**Zea mays LOC100285487 peptidylprolyl isomerase [B6U5I1]**

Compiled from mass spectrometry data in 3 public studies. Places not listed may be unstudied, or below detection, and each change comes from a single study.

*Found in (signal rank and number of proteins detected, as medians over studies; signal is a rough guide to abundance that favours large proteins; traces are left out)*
- leaf [#49 of 1500 (3 studies, 10 to 240)]

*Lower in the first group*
- PEG osmotic stress vs control in tolerant line [leaves of popcorn maize seedlings of the osmotic-tolerant inbred line 1824-2]: 11× (n=3)
- PEG osmotic stress vs control in sensitive line [leaves of popcorn maize seedlings of the osmotic-sensitive inbred line 1877-3]: 23× (n=3)